Burkholderia cenocepacia ald (Alanine dehydrogenase)

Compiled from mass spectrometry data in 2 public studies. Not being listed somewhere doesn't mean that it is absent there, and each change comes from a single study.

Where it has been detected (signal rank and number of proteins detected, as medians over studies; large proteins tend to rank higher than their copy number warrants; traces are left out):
cultured cells — rank 1100 of 2200 (2 studies, 990 to 1200)

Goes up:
Burkholderia cenocepacia K56-2 whole cells grown in LB; pglL complemented vs pglL deletion: 2.5x (n=5)

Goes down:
Burkholderia cenocepacia K56-2 whole cells grown in LB; pglL deletion vs wild type: 3.3x (n=5)
Burkholderia cenocepacia K56-2 whole cells grown in LB; OGC deletion vs wild type: 4x (n=5)
Burkholderia cenocepacia K56-2 whole cells grown in LB; pglL and OGC double deletion vs wild type: 3.1x (n=5)